Transcription factor PDR1 (PDR1) in Saccharomyces cerevisiae

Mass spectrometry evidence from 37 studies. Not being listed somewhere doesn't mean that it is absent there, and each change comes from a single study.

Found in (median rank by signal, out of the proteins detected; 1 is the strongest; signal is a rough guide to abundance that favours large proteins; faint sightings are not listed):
- cultured cells [rank 2100 of 3800 (27 studies, middle half 1100 to 2700)]

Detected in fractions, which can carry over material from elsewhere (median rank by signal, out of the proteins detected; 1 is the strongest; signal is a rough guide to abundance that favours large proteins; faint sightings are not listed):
- cultured cells, insoluble fraction [rank 360 of 3200 (1 study)]
- cultured cells, chromatin [rank 470 of 4300 (2 studies, 380 to 560)]
- cultured cells, nucleus [rank 940 of 3400 (1 study)]

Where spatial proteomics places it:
- nucleus [yeast cells]

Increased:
- Cdc48 C115S mutant vs wild type, at 24 h of growth, in Saccharomyces cerevisiae whole-cell lysates from liquid culture: quantified only in C115S 24 h (n=4)

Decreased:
- Zeocin vs untreated, in wild-type cells, in chromatin fraction of alpha-factor G1-arrested Saccharomyces cerevisiae cells: 1.6x (n=3)
- desiccated and rehydrated soluble fraction vs total lysate, in clarified lysate of Saccharomyces cerevisiae BY4742 cells from log-phase culture: 2.4x (n=3)

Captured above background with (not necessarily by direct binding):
- HA-PUB1 WT pull-down vs background control pull-down, in anti-HA pull-downs from Saccharomyces cerevisiae cell lysates: 3.9x (n=5)

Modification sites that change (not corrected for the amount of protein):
- S108 phosphorylation (P12383): nitrogen starvation vs exponential growth, wild type, in Saccharomyces cerevisiae wild-type cells grown in synthetic dextrose complete medium: 2x lower (n=6)
- S352 phosphorylation (P12383): nitrogen starvation vs exponential growth, wild type, in Saccharomyces cerevisiae wild-type cells grown in synthetic dextrose complete medium: 1.7x higher (n=6)
- S942 phosphorylation (P12383): starvation vs exponential growth, in Saccharomyces cerevisiae BY4741 cells: 4.2x lower (n=2)
- T5 phosphorylation (P12383): nitrogen starvation vs exponential growth, wild type, in Saccharomyces cerevisiae wild-type cells grown in synthetic dextrose complete medium: 1.5x higher (n=6)